== Candida albicans Isocitrate lyase (ICL1) [Q59RB8] ==

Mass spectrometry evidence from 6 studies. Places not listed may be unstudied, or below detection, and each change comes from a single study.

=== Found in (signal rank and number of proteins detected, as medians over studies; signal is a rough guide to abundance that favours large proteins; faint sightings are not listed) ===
  bone marrow-derived macrophages (Mus musculus with Candida albicans): #160 of 9300 (1 study)
  cultured cells: #950 of 3600 (3 studies, 210 to 1900)

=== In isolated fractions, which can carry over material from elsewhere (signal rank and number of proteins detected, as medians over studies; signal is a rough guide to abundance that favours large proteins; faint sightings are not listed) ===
  biofilm, extracellular vesicles: #67 of 400 (1 study)
  cultured cells, mitochondria: #250 of 2000 (1 study)

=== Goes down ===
  Lee medium vs YNB minimal medium — Candida albicans SC5314 cells — 5.4x (n=4)
  Spider medium vs YNB minimal medium — Candida albicans SC5314 cells — 2.7x (n=4)